## FLOT2 Flotillin, Equus caballus

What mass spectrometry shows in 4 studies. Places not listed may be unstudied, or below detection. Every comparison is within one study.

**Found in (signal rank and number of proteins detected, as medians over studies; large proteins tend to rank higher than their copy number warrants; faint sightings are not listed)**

* right ventricle  rank 990 of 4600 (1 study)
* superficial digital flexor tendon  rank 1100 of 4600 (1 study)
* common digital extensor tendon  rank 1000 of 3800 (1 study)
* deep digital flexor tendon  rank 1100 of 3900 (1 study)
* left ventricle  rank 1100 of 3600 (2 studies, 740 to 1500)
* left atrium  rank 1200 of 3800 (2 studies, 1000 to 1500)
* myofibroblasts  rank 1200 of 3200 (1 study)
* right atrium  rank 1400 of 3900 (2 studies, 1200 to 1500)